# Macaca fascicularis 3-ketoacyl-CoA thiolase, peroxisomal (ACAA1)

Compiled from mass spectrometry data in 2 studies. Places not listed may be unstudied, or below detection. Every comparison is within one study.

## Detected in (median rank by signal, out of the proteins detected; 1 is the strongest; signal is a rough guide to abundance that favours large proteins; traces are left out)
- spinal cord — #800 of 5200 (1 study)
- cerebral cortex — #1400 of 5300 (1 study)

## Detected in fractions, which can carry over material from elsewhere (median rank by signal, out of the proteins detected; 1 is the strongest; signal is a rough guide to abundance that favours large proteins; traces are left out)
- cerebral cortex, synaptosomes — #890 of 7900 (1 study)